Felis catus HINT1 HIT domain-containing protein

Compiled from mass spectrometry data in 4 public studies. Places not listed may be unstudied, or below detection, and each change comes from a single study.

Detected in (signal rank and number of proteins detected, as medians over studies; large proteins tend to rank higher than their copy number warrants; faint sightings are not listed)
skeletal muscle — no. 240 of 2100 (1 study)
brain — no. 480 of 1300 (1 study)
connective tissue — no. 640 of 1800 (1 study)
oocytes — no. 950 of 3200 (1 study)
renal medulla — no. 1700 of 2400 (1 study)